## NECAB2 N-terminal EF-hand calcium-binding protein 2, Macaca mulatta [I2CUC4]

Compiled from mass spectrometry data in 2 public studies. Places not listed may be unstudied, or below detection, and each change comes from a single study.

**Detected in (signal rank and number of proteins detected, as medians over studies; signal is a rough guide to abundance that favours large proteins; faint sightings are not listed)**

hypothalamus — rank 910 of 6100 (1 study)
superior temporal gyrus — rank 1400 of 6000 (1 study)
entorhinal cortex — rank 770 of 1300 (1 study)
frontal pole — rank 1700 of 6000 (1 study)
supramarginal gyrus — rank 2300 of 6200 (1 study)
hippocampus — rank 2400 of 5800 (1 study)